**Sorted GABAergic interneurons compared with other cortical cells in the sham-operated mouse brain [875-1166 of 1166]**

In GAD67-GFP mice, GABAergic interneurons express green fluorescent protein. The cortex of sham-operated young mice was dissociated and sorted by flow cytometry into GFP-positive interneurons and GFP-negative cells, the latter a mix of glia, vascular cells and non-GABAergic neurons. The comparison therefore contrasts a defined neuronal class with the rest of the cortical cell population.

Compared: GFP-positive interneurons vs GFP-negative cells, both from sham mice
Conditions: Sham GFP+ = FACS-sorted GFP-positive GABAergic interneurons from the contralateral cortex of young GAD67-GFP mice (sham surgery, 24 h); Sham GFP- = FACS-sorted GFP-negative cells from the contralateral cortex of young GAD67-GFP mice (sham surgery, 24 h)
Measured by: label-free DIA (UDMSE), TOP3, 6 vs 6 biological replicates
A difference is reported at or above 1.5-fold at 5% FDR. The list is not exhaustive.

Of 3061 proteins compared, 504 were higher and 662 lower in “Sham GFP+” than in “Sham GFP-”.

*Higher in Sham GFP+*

| gene | accession | description | fold change | same direction in |
| --- | --- | --- | --- | --- |
| Pspc1 | Q8R326 | Paraspeckle component 1 | 1.7x | 6/6 |
| Lancl2 | Q9JJK2 | LanC-like protein 2 | 1.7x | 6/6 |
| Dnmt3a | O88508 | DNA (cytosine-5)-methyltransferase 3A | 1.7x | 6/6 |
| H2az2 | Q3THW5 | Histone H2A.V | 1.7x | 6/6 |
| Col6a4 | A2AX52 | Collagen alpha-4(VI) chain | 1.7x | 6/6 |
| Acap2 | Q6ZQK5 | Arf-GAP with coiled-coil, ANK repeat and PH domain-containing protein 2 | 1.7x | 5/5 |
| Ndufa4 | Q62425 | Cytochrome c oxidase subunit NDUFA4 | 1.7x | 6/6 |
| Kndc1 | Q0KK55 | Kinase non-catalytic C-lobe domain-containing protein 1 | 1.6x | 6/6 |
| Ddx5 | Q61656 | Probable ATP-dependent RNA helicase DDX5 | 1.6x | 6/6 |
| Smarce1 | O54941 | SWI/SNF-related matrix-associated actin-dependent regulator of chromatin subfamily E member 1 | 1.6x | 6/6 |
| Prdx2 | Q61171 | Peroxiredoxin-2 | 1.6x | 6/6 |
| Zc3h15 | Q3TIV5 | Zinc finger CCCH domain-containing protein 15 | 1.6x | 6/6 |
| Ttc28 | Q80XJ3 | Tetratricopeptide repeat protein 28 | 1.6x | 6/6 |
| Sf3b4 | Q8QZY9 | Splicing factor 3B subunit 4 | 1.6x | 5/5 |
| Npepps | Q11011 | Puromycin-sensitive aminopeptidase | 1.6x | 6/6 |
| Ina | P46660 | Alpha-internexin | 1.6x | 6/6 |
| Tubgcp6 | G5E8P0 | Gamma-tubulin complex component 6 | 1.6x | 6/6 |
| Phyhipl | Q8BGT8 | Phytanoyl-CoA hydroxylase-interacting protein-like | 1.6x | 6/6 |
| Prp4k | Q61136 | Serine/threonine-protein kinase PRP4 homolog | 1.6x | 6/6 |
| Acot1 | O55137 | Acyl-coenzyme A thioesterase 1 | 1.6x | 6/6 |
| Cdc16 | Q8R349 | Cell division cycle protein 16 homolog | 1.6x | 6/6 |
| Cspp1 | B2RX88 | Centrosome and spindle pole associated protein 1 | 1.6x | 6/6 |
| Rnf214 | Q8BFU3 | RING finger protein 214 | 1.6x | 6/6 |
| Rpl4 | Q9D8E6 | Large ribosomal subunit protein uL4 | 1.6x | 6/6 |
| Bzw2 | Q91VK1 | eIF5-mimic protein 1 | 1.6x | 6/6 |
| Hars1 | Q61035 | Histidine--tRNA ligase, cytoplasmic | 1.6x | 6/6 |
| Uba1 | Q02053 | Ubiquitin-like modifier-activating enzyme 1 | 1.6x | 6/6 |
| Vsnl1 | P62761 | Visinin-like protein 1 | 1.6x | 6/6 |
| Timm13 | P62075 | Mitochondrial import inner membrane translocase subunit Tim13 | 1.6x | 6/6 |
| Cttn | Q60598 | Src substrate cortactin | 1.6x | 6/6 |
| Ccar2 | Q8VDP4 | Cell cycle and apoptosis regulator protein 2 | 1.6x | 6/6 |
| Hat1 | Q8BY71 | Histone acetyltransferase type B catalytic subunit | 1.6x | 5/5 |
| Ubap2l | Q80X50 | Ubiquitin-associated protein 2-like | 1.6x | 6/6 |
| Unc13a | Q4KUS2 | Protein unc-13 homolog A | 1.6x | 5/5 |
| Pym1 | Q8CHP5 | Partner of Y14 and mago | 1.6x | 6/6 |
| Mesd | Q9ERE7 | LRP chaperone MESD | 1.6x | 6/6 |
| Zfr | O88532 | Zinc finger RNA-binding protein | 1.6x | 6/6 |
| Cyp51a1 | Q8K0C4 | Lanosterol 14-alpha demethylase | 1.6x | 5/6 |
| Cntnap5a | Q0V8T9 | Contactin-associated protein like 5-1 | 1.6x | 6/6 |
| Emd | O08579 | Emerin | 1.6x | 6/6 |
| Cdh23 | Q99PF4 | Cadherin-23 | 1.6x | 6/6 |
| Rps9 | Q6ZWN5 | Small ribosomal subunit protein uS4 | 1.6x | 6/6 |
| H1-1 | P43275 | Histone H1.1 | 1.6x | 6/6 |
| Luc7l | Q9CYI4 | Putative RNA-binding protein Luc7-like 1 | 1.6x | 6/6 |
| Csnk2a1 | Q60737 | Casein kinase II subunit alpha | 1.6x | 6/6 |
| Tuba1a | P68369 | Tubulin alpha-1A chain | 1.6x | 6/6 |
| Rbm10 | Q99KG3 | RNA-binding protein 10 | 1.6x | 6/6 |
| Serbp1 | Q9CY58 | SERPINE1 mRNA-binding protein 1 | 1.6x | 6/6 |
| Hsp90aa1 | P07901 | Heat shock protein HSP 90-alpha | 1.6x | 6/6 |
| Rpa2 | Q62193 | Replication protein A 32 kDa subunit | 1.6x | 6/6 |
| Ppih | Q9D868 | Peptidyl-prolyl cis-trans isomerase H | 1.6x | 6/6 |
| Rpl34 | Q9D1R9 | Large ribosomal subunit protein eL34 | 1.6x | 6/6 |
| Usp10 | P52479 | Ubiquitin carboxyl-terminal hydrolase 10 | 1.6x | 6/6 |
| Ampd3 | O08739 | AMP deaminase 3 | 1.6x | 6/6 |
| Ubqln2 | Q9QZM0 | Ubiquilin-2 | 1.6x | 6/6 |
| Mtx1 | P47802 | Metaxin-1 | 1.6x | 6/6 |
| Pdap1 | Q3UHX2 | 28 kDa heat- and acid-stable phosphoprotein | 1.5x | 6/6 |
| Rpl23a | P62751 | Large ribosomal subunit protein uL23 | 1.5x | 6/6 |
| Dnah8 | Q91XQ0 | Dynein axonemal heavy chain 8 | 1.5x | 5/6 |
| Rpl18 | P35980 | Large ribosomal subunit protein eL18 | 1.5x | 6/6 |
| Rtcb | Q99LF4 | RNA-splicing ligase RtcB homolog | 1.5x | 6/6 |
| Cyria | Q8BHZ0 | CYFIP-related Rac1 interactor A | 1.5x | 5/6 |
| Eif6 | O55135 | Eukaryotic translation initiation factor 6 | 1.5x | 6/6 |
| Rpl23 | P62830 | Large ribosomal subunit protein uL14 | 1.5x | 6/6 |
| Mff | Q6PCP5 | Mitochondrial fission factor | 1.5x | 6/6 |
| Tsg101 | Q61187 | Tumor susceptibility gene 101 protein | 1.5x | 6/6 |
| Fxr2 | Q9WVR4 | RNA-binding protein FXR2 | 1.5x | 6/6 |
| Rps27a | P62983 | Ubiquitin-ribosomal protein eS31 fusion protein | 1.5x | 6/6 |
| Vamp2 | P63044 | Vesicle-associated membrane protein 2 | 1.5x | 6/6 |
| Rpa1 | Q8VEE4 | Replication protein A 70 kDa DNA-binding subunit | 1.5x | 6/6 |
| Sfr1 | Q8BP27 | Swi5-dependent recombination DNA repair protein 1 homolog | 1.5x | 6/6 |
| Sgta | Q8BJU0 | Small glutamine-rich tetratricopeptide repeat-containing protein alpha | 1.5x | 6/6 |
| Rpl27a | P14115 | Large ribosomal subunit protein uL15 | 1.5x | 6/6 |
| Cops8 | Q8VBV7 | COP9 signalosome complex subunit 8 | 1.5x | 6/6 |
| Sumo1 | P63166 | Small ubiquitin-related modifier 1 | 1.5x | 6/6 |
| Rpl7a | P12970 | Large ribosomal subunit protein eL8 | 1.5x | 6/6 |
| Psmd5 | Q8BJY1 | 26S proteasome non-ATPase regulatory subunit 5 | 1.5x | 5/6 |
| Cntn1 | P12960 | Contactin-1 | 1.5x | 5/5 |
| Fkbp1a | P26883 | Peptidyl-prolyl cis-trans isomerase FKBP1A | 1.5x | 6/6 |
| Thoc2 | B1AZI6 | THO complex subunit 2 | 1.5x | 6/6 |
| Tial1 | P70318 | Nucleolysin TIAR | 1.5x | 6/6 |
| Add1 | Q9QYC0 | Alpha-adducin | 1.5x | 6/6 |
| Alg2 | Q9DBE8 | Alpha-1,3/1,6-mannosyltransferase ALG2 | 1.5x | 6/6 |
| Paics | Q9DCL9 | Bifunctional phosphoribosylaminoimidazole carboxylase/phosphoribosylaminoimidazole succinocarboxamide synthetase | 1.5x | 6/6 |
| Psmb6 | Q60692 | Proteasome subunit beta type-6 | 1.5x | 6/6 |
| Acp1 | Q9D358 | Low molecular weight phosphotyrosine protein phosphatase | 1.5x | 5/6 |
| Chd1 | P40201 | Chromodomain-helicase-DNA-binding protein 1 | 1.5x | 6/6 |

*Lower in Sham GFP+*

| symbol | accession | protein | fold change | same direction in |
| --- | --- | --- | --- | --- |
| Vcl | Q64727 | Vinculin | 1.9x | 6/6 |
| Rap2a | Q80ZJ1 | Ras-related protein Rap-2a | 1.9x | 6/6 |
| Cep290 | Q6A078 | Centrosomal protein of 290 kDa | 1.9x | 6/6 |
| Atox1 | O08997 | Copper transport protein ATOX1 | 1.9x | 5/6 |
| Gatd3 | Q9D172 | Glutamine amidotransferase-like class 1 domain-containing protein 3, mitochondrial | 1.9x | 6/6 |
| Ckmt1 | P30275 | Creatine kinase U-type, mitochondrial | 1.9x | 6/6 |
| Ctsb | P10605 | Cathepsin B | 1.9x | 5/6 |
| Dock4 | P59764 | Dedicator of cytokinesis protein 4 | 1.9x | 5/5 |
| Psmc6 | P62334 | 26S proteasome regulatory subunit 10B | 1.9x | 6/6 |
| Pcca | Q91ZA3 | Propionyl-CoA carboxylase alpha chain, mitochondrial | 1.9x | 6/6 |
| Gnpda2 | Q9CRC9 | Glucosamine-6-phosphate deaminase 2 | 1.9x | 6/6 |
| Psme1 | P97371 | Proteasome activator complex subunit 1 | 1.9x | 6/6 |
| Capzb | P47757 | F-actin-capping protein subunit beta | 1.9x | 6/6 |
| Ywhah | P68510 | 14-3-3 protein eta | 1.9x | 6/6 |
| Ogdh | Q60597 | 2-oxoglutarate dehydrogenase complex component E1 | 1.9x | 6/6 |
| Pmm2 | Q9Z2M7 | Phosphomannomutase 2 | 1.9x | 5/5 |
| Rab4b | Q91ZR1 | Ras-related protein Rab-4B | 1.9x | 6/6 |
| Echdc1 | Q9D9V3 | Ethylmalonyl-CoA decarboxylase | 1.9x | 6/6 |
| Gfap | P03995 | Glial fibrillary acidic protein | 1.9x | 6/6 |
| Tppp | Q7TQD2 | Tubulin polymerization-promoting protein | 1.9x | 6/6 |
| Ep400 | Q8CHI8 | E1A-binding protein p400 | 1.9x | 6/6 |
| Sdf2l1 | Q9ESP1 | Stromal cell-derived factor 2-like protein 1 | 1.9x | 6/6 |
| Huwe1 | Q7TMY8 | E3 ubiquitin-protein ligase HUWE1 | 1.9x | 5/6 |
| Ccar1 | Q8CH18 | Cell division cycle and apoptosis regulator protein 1 | 1.9x | 6/6 |
| Arpc5l | Q9D898 | Actin-related protein 2/3 complex subunit 5-like protein | 1.9x | 3/3 |
| Inpp5f | Q8CDA1 | Phosphatidylinositide phosphatase SAC2 | 1.9x | 5/5 |
| Uchl5 | Q9WUP7 | Ubiquitin carboxyl-terminal hydrolase isozyme L5 | 1.9x | 6/6 |
| Vat1 | Q62465 | Synaptic vesicle membrane protein VAT-1 homolog | 1.9x | 6/6 |
| Gle1 | Q8R322 | mRNA export factor GLE1 | 1.9x | 3/3 |
| Dnah3 | Q8BW94 | Dynein axonemal heavy chain 3 | 1.9x | 6/6 |
| Parvb | Q9ES46 | Beta-parvin | 1.9x | 5/5 |
| Anxa2 | P07356 | Annexin A2 | 1.9x | 6/6 |
| Cntln | A2AM05 | Centlein | 1.9x | 6/6 |
| Tecpr1 | Q80VP0 | Tectonin beta-propeller repeat-containing protein 1 | 1.8x | 4/4 |
| Taf1 | Q80UV9 | Transcription initiation factor TFIID subunit 1 | 1.8x | 6/6 |
| Pklr | P53657 | Pyruvate kinase PKLR | 1.8x | 6/6 |
| Gnpda1 | O88958 | Glucosamine-6-phosphate deaminase 1 | 1.8x | 6/6 |
| Sorbs1 | Q62417 | Sorbin and SH3 domain-containing protein 1 | 1.8x | 4/4 |
| Chd7 | A2AJK6 | Chromodomain-helicase-DNA-binding protein 7 | 1.8x | 5/6 |
| Git2 | Q9JLQ2 | ARF GTPase-activating protein GIT2 | 1.8x | 4/4 |
| Ak1 | Q9R0Y5 | Adenylate kinase isoenzyme 1 | 1.8x | 6/6 |
| Bltp1 | A2AAE1 | Bridge-like lipid transfer protein family member 1 | 1.8x | 6/6 |
| Igsf10 | Q3V1M1 | Immunoglobulin superfamily member 10 | 1.8x | 6/6 |
| Pgm2 | Q7TSV4 | Phosphopentomutase | 1.8x | 6/6 |
| Hpcal1 | P62748 | Hippocalcin-like protein 1 | 1.8x | 6/6 |
| Cdk17 | Q8K0D0 | Cyclin-dependent kinase 17 | 1.8x | 6/6 |
| Plekhh1 | Q80TI1 | Pleckstrin homology domain-containing family H member 1 | 1.8x | 6/6 |
| Obscn | A2AAJ9 | Obscurin | 1.8x | 6/6 |
| Tmed2 | Q9R0Q3 | Transmembrane emp24 domain-containing protein 2 | 1.8x | 5/5 |
| Vps29 | Q9QZ88 | Vacuolar protein sorting-associated protein 29 | 1.8x | 6/6 |
| Dync1h1 | Q9JHU4 | Cytoplasmic dynein 1 heavy chain 1 | 1.8x | 6/6 |
| Itgam | P05555 | Integrin alpha-M | 1.8x | 6/6 |
| Akr1a1 | Q9JII6 | Aldo-keto reductase family 1 member A1 | 1.8x | 6/6 |
| Stag2 | O35638 | Cohesin subunit SA-2 | 1.8x | 6/6 |
| Lrp1 | Q91ZX7 | Prolow-density lipoprotein receptor-related protein 1 | 1.8x | 6/6 |
| Snd1 | Q78PY7 | Staphylococcal nuclease domain-containing protein 1 | 1.8x | 6/6 |
| Tpd52l2 | Q9CYZ2 | Tumor protein D54 | 1.8x | 5/6 |
| Eea1 | Q8BL66 | Early endosome antigen 1 | 1.8x | 6/6 |
| Tm9sf2 | P58021 | Transmembrane 9 superfamily member 2 | 1.8x | 6/6 |
| Mns1 | Q61884 | Meiosis-specific nuclear structural protein 1 | 1.8x | 3/3 |
| Sec23b | Q9D662 | Protein transport protein Sec23B | 1.8x | 6/6 |
| Kctd16 | Q5DTY9 | BTB/POZ domain-containing protein KCTD16 | 1.8x | 4/4 |
| Hadha | Q8BMS1 | Trifunctional enzyme subunit alpha, mitochondrial | 1.8x | 6/6 |
| Dicer1 | Q8R418 | Endoribonuclease Dicer | 1.8x | 3/3 |
| Slc25a11 | Q9CR62 | Mitochondrial 2-oxoglutarate/malate carrier protein | 1.8x | 6/6 |
| Aldh1l1 | Q8R0Y6 | Cytosolic 10-formyltetrahydrofolate dehydrogenase | 1.8x | 6/6 |
| Ilk | O55222 | Scaffold protein ILK | 1.8x | 6/6 |
| Ndufb10 | Q9DCS9 | NADH dehydrogenase [ubiquinone] 1 beta subcomplex subunit 10 | 1.8x | 6/6 |
| Spag9 | Q58A65 | C-Jun-amino-terminal kinase-interacting protein 4 | 1.8x | 5/5 |
| Retsat | Q64FW2 | All-trans-retinol 13,14-reductase | 1.8x | 5/5 |
| Atp5pd | Q9DCX2 | ATP synthase peripheral stalk subunit d, mitochondrial | 1.8x | 6/6 |
| Spcs2 | Q9CYN2 | Signal peptidase complex subunit 2 | 1.8x | 6/6 |
| Akr1b1 | P45376 | Aldo-keto reductase family 1 member B1 | 1.8x | 6/6 |
| Actr2 | P61161 | Actin-related protein 2 | 1.8x | 6/6 |
| Pc | Q05920 | Pyruvate carboxylase, mitochondrial | 1.8x | 6/6 |
| Tln2 | Q71LX4 | Talin-2 | 1.8x | 5/6 |
| Ethe1 | Q9DCM0 | Persulfide dioxygenase ETHE1, mitochondrial | 1.8x | 4/4 |
| Dnm2 | P39054 | Dynamin-2 | 1.8x | 6/6 |
| Mta3 | Q924K8 | Metastasis-associated protein MTA3 | 1.8x | 6/6 |
| Ptgr2 | Q8VDQ1 | Prostaglandin reductase 2 | 1.7x | 4/4 |
| Abhd12 | Q99LR1 | Lysophosphatidylserine lipase ABHD12 | 1.7x | 6/6 |
| Uba5 | Q8VE47 | Ubiquitin-like modifier-activating enzyme 5 | 1.7x | 6/6 |
| Rab5b | P61021 | Ras-related protein Rab-5B | 1.7x | 6/6 |
| Ak3 | Q9WTP7 | GTP:AMP phosphotransferase AK3, mitochondrial | 1.7x | 6/6 |
| Psph | Q99LS3 | Phosphoserine phosphatase | 1.7x | 4/4 |
| Rps5 | P97461 | Small ribosomal subunit protein uS7 | 1.7x | 6/6 |
| Ankrd24 | Q80VM7 | Ankyrin repeat domain-containing protein 24 | 1.7x | 6/6 |
| Fech | P22315 | Ferrochelatase, mitochondrial | 1.7x | 4/4 |
| Polq | Q8CGS6 | DNA polymerase theta | 1.7x | 5/5 |
| Arhgdia | Q99PT1 | Rho GDP-dissociation inhibitor 1 | 1.7x | 6/6 |
| Pcyt1a | P49586 | Choline-phosphate cytidylyltransferase A | 1.7x | 6/6 |
| Mast4 | Q811L6 | Microtubule-associated serine/threonine-protein kinase 4 | 1.7x | 6/6 |
| Atp1a1 | Q8VDN2 | Sodium/potassium-transporting ATPase subunit alpha-1 | 1.7x | 6/6 |
| Syap1 | Q9D5V6 | Synapse-associated protein 1 | 1.7x | 6/6 |
| Ctnna1 | P26231 | Catenin alpha-1 | 1.7x | 5/6 |
| Pfkm | P47857 | ATP-dependent 6-phosphofructokinase, muscle type | 1.7x | 6/6 |
| Tango6 | Q8C3S2 | Transport and Golgi organization protein 6 homolog | 1.7x | 5/5 |
| Gaa | P70699 | Lysosomal alpha-glucosidase | 1.7x | 3/3 |
| Mtfr1l | Q9CWE0 | Mitochondrial fission regulator 1-like | 1.7x | 4/4 |
| Me2 | Q99KE1 | NAD-dependent malic enzyme, mitochondrial | 1.7x | 6/6 |
| Gdi2 | Q61598 | Rab GDP dissociation inhibitor beta | 1.7x | 6/6 |
| Capn2 | O08529 | Calpain-2 catalytic subunit | 1.7x | 6/6 |
| Nub1 | P54729 | NEDD8 ultimate buster 1 | 1.7x | 5/5 |
| Mapk1 | P63085 | Mitogen-activated protein kinase 1 | 1.7x | 6/6 |
| Eci1 | P42125 | Enoyl-CoA delta isomerase 1, mitochondrial | 1.7x | 6/6 |
| Mis18bp1 | Q80WQ8 | Mis18-binding protein 1 | 1.7x | 6/6 |
| Ykt6 | Q9CQW1 | Synaptobrevin homolog YKT6 | 1.7x | 6/6 |
| Blm | O88700 | RecQ-like DNA helicase BLM | 1.7x | 3/3 |
| Wdr1 | O88342 | WD repeat-containing protein 1 | 1.7x | 6/6 |
| Fkbp15 | Q6P9Q6 | FK506-binding protein 15 | 1.7x | 6/6 |
| Sfxn1 | Q99JR1 | Sideroflexin-1 | 1.7x | 6/6 |
| Prdx6 | O08709 | Peroxiredoxin-6 | 1.7x | 6/6 |
| Lasp1 | Q61792 | LIM and SH3 domain protein 1 | 1.7x | 6/6 |
| Slc25a1 | Q8JZU2 | Tricarboxylate transport protein, mitochondrial | 1.7x | 6/6 |
| Snx3 | O70492 | Sorting nexin-3 | 1.7x | 6/6 |
| Septin10 | Q8C650 | Septin-10 | 1.7x | 6/6 |
| Etfa | Q99LC5 | Electron transfer flavoprotein subunit alpha, mitochondrial | 1.7x | 6/6 |
| Trim25 | Q61510 | E3 ubiquitin/ISG15 ligase TRIM25 | 1.7x | 5/5 |
| Ptpn1 | P35821 | Tyrosine-protein phosphatase non-receptor type 1 | 1.7x | 6/6 |
| Thyn1 | Q91YJ3 | Thymocyte nuclear protein 1 | 1.7x | 6/6 |
| Ubqln1 | Q8R317 | Ubiquilin-1 | 1.7x | 6/6 |
| Lpcat3 | Q91V01 | Lysophospholipid acyltransferase 5 | 1.7x | 5/6 |
| Dr1 | Q91WV0 | Protein Dr1 | 1.7x | 6/6 |
| Pcnp | Q6P8I4 | PEST proteolytic signal-containing nuclear protein | 1.7x | 6/6 |
| Chlsn | Q9CXL3 | Cholesin | 1.7x | 5/5 |
| Apool | Q78IK4 | MICOS complex subunit Mic27 | 1.7x | 6/6 |
| Dock2 | Q8C3J5 | Dedicator of cytokinesis protein 2 | 1.7x | 5/6 |
| Fsip2 | A2ARZ3 | Fibrous sheath-interacting protein 2 | 1.7x | 6/6 |
| Phgdh | Q61753 | D-3-phosphoglycerate dehydrogenase | 1.7x | 6/6 |
| Ccdc88a | Q5SNZ0 | Girdin | 1.7x | 6/6 |
| Gpi | P06745 | Glucose-6-phosphate isomerase | 1.7x | 6/6 |
| Arpc1b | Q9WV32 | Actin-related protein 2/3 complex subunit 1B | 1.6x | 6/6 |
| Cfap58 | B2RW38 | Cilia- and flagella-associated protein 58 | 1.6x | 6/6 |
| Prdx5 | P99029 | Peroxiredoxin-5, mitochondrial | 1.6x | 5/6 |
| Dkc1 | Q9ESX5 | H/ACA ribonucleoprotein complex subunit DKC1 | 1.6x | 6/6 |
| Nans | Q99J77 | N-acetylneuraminate-9-phosphate synthase | 1.6x | 5/5 |
| Evl | P70429 | Ena/VASP-like protein | 1.6x | 5/6 |
| Lbr | Q3U9G9 | Delta(14)-sterol reductase LBR | 1.6x | 6/6 |
| Gstm3 | P19639 | Glutathione S-transferase Mu 3 | 1.6x | 6/6 |
| Pdk2 | Q9JK42 | [Pyruvate dehydrogenase (acetyl-transferring)] kinase isozyme 2, mitochondrial | 1.6x | 4/4 |
| Robo1 | O89026 | Roundabout homolog 1 | 1.6x | 4/4 |
| Mmut | P16332 | Methylmalonyl-CoA mutase, mitochondrial | 1.6x | 5/5 |
| Ppp1r12a | Q9DBR7 | Protein phosphatase 1 regulatory subunit 12A | 1.6x | 6/6 |
| Lrp1b | Q9JI18 | Low-density lipoprotein receptor-related protein 1B | 1.6x | 6/6 |
| Surf6 | P70279 | Surfeit locus protein 6 | 1.6x | 6/6 |
| Comt | O88587 | Catechol O-methyltransferase | 1.6x | 6/6 |
| Acta2 | P62737 | Actin, aortic smooth muscle | 1.6x | 6/6 |
| Pfkp | Q9WUA3 | ATP-dependent 6-phosphofructokinase, platelet type | 1.6x | 6/6 |
| Vamp8 | O70404 | Vesicle-associated membrane protein 8 | 1.6x | 2/2 |
| Vma22 | Q8VE99 | Vacuolar ATPase assembly protein VMA22 | 1.6x | 4/5 |
| Lypla1 | P97823 | Acyl-protein thioesterase 1 | 1.6x | 6/6 |
| Abca13 | Q5SSE9 | ATP-binding cassette sub-family A member 13 | 1.6x | 5/6 |
| Vps35 | Q9EQH3 | Vacuolar protein sorting-associated protein 35 | 1.6x | 5/6 |
| Slmap | Q3URD3 | Sarcolemmal membrane-associated protein | 1.6x | 5/5 |
| Echs1 | Q8BH95 | Enoyl-CoA hydratase, mitochondrial | 1.6x | 6/6 |
| Tpd52 | Q62393 | Tumor protein D52 | 1.6x | 6/6 |
| Golga5 | Q9QYE6 | Golgin subfamily A member 5 | 1.6x | 5/5 |
| Sdhb | Q9CQA3 | Succinate dehydrogenase [ubiquinone] iron-sulfur subunit, mitochondrial | 1.6x | 6/6 |
| Prune2 | Q52KR3 | Protein prune homolog 2 | 1.6x | 6/6 |
| Idh3g | P70404 | Isocitrate dehydrogenase [NAD] subunit gamma 1, mitochondrial | 1.6x | 6/6 |
| Adk | P55264 | Adenosine kinase | 1.6x | 5/5 |
| Kpnb1 | P70168 | Importin subunit beta-1 | 1.6x | 6/6 |
| Atp2a3 | Q64518 | Sarcoplasmic/endoplasmic reticulum calcium ATPase 3 | 1.6x | 6/6 |
| Hdac1 | O09106 | Histone deacetylase 1 | 1.6x | 6/6 |
| Ola1 | Q9CZ30 | Obg-like ATPase 1 | 1.6x | 6/6 |
| Prpsap2 | Q8R574 | Phosphoribosyl pyrophosphate synthase-associated protein 2 | 1.6x | 5/5 |
| Tomm34 | Q9CYG7 | Mitochondrial import receptor subunit TOM34 | 1.6x | 5/5 |
| Denr | Q9CQJ6 | Density-regulated protein | 1.6x | 6/6 |
| Fnta | Q61239 | Protein farnesyltransferase/geranylgeranyltransferase type-1 subunit alpha | 1.6x | 5/5 |
| Krt19 | P19001 | Keratin, type I cytoskeletal 19 | 1.6x | 5/6 |
| Atl3 | Q91YH5 | Atlastin-3 | 1.6x | 6/6 |
| Aldoa | P05064 | Fructose-bisphosphate aldolase A | 1.6x | 6/6 |
| Arl6ip4 | Q9JM93 | ADP-ribosylation factor-like protein 6-interacting protein 4 | 1.6x | 3/3 |
| Cep131 | Q62036 | Centrosomal protein of 131 kDa | 1.6x | 3/3 |
| Snx5 | Q9D8U8 | Sorting nexin-5 | 1.6x | 6/6 |
| Memo1 | Q91VH6 | Protein MEMO1 | 1.6x | 6/6 |
| Tpm1 | P58771 | Tropomyosin alpha-1 chain | 1.6x | 6/6 |
| Bacc1 | Q9DCT6 | BPTF-associated chromatin complex component 1 | 1.5x | 5/6 |
| Spcs3 | Q6ZWQ7 | Signal peptidase complex subunit 3 | 1.5x | 6/6 |
| Pdlim5 | Q8CI51 | PDZ and LIM domain protein 5 | 1.5x | 6/6 |
| Itgav | P43406 | Integrin alpha-V | 1.5x | 5/5 |
| Cycs | P62897 | Cytochrome c, somatic | 1.5x | 6/6 |
| Tnpo2 | Q99LG2 | Transportin-2 | 1.5x | 6/6 |
| Ndufa9 | Q9DC69 | NADH dehydrogenase [ubiquinone] 1 alpha subcomplex subunit 9, mitochondrial | 1.5x | 6/6 |
| Gatm | Q9D964 | Glycine amidinotransferase, mitochondrial | 1.5x | 6/6 |
| Ticrr | Q8BQ33 | Treslin | 1.5x | 6/6 |
| Cybc1 | Q3TYS2 | Cytochrome b-245 chaperone 1 | 1.5x | 5/5 |
| Mtor | Q9JLN9 | Serine/threonine-protein kinase mTOR | 1.5x | 5/5 |
| Dync2h1 | Q45VK7 | Cytoplasmic dynein 2 heavy chain 1 | 1.5x | 6/6 |
| Nln | Q91YP2 | Neurolysin, mitochondrial | 1.5x | 6/6 |
| Synj1 | Q8CHC4 | Synaptojanin-1 | 1.5x | 6/6 |
| Sec11a | Q9R0P6 | Signal peptidase complex catalytic subunit SEC11A | 1.5x | 5/6 |
| G6pdx | Q00612 | Glucose-6-phosphate 1-dehydrogenase X | 1.5x | 6/6 |
| Pdia3 | P27773 | Protein disulfide-isomerase A3 | 1.5x | 6/6 |
| Etfb | Q9DCW4 | Electron transfer flavoprotein subunit beta | 1.5x | 6/6 |
| Rab5c | P35278 | Ras-related protein Rab-5C | 1.5x | 6/6 |
| Cpne3 | Q8BT60 | Copine-3 | 1.5x | 6/6 |
| Ndufv1 | Q91YT0 | NADH dehydrogenase [ubiquinone] flavoprotein 1, mitochondrial | 1.5x | 6/6 |
| Blvra | Q9CY64 | Biliverdin reductase A | 1.5x | 6/6 |
| Tomm70 | Q9CZW5 | Mitochondrial import receptor subunit TOM70 | 1.5x | 6/6 |
| Pepd | Q11136 | Xaa-Pro dipeptidase | 1.5x | 5/5 |
| Ndufs8 | Q8K3J1 | NADH dehydrogenase [ubiquinone] iron-sulfur protein 8, mitochondrial | 1.5x | 5/6 |
| Purb | O35295 | Transcriptional regulator protein Pur-beta | 1.5x | 6/6 |
| Sub1 | P11031 | Activated RNA polymerase II transcriptional coactivator p15 | 1.5x | 6/6 |
| Sacm1l | Q9EP69 | Phosphatidylinositol-3-phosphatase SAC1 | 1.5x | 6/6 |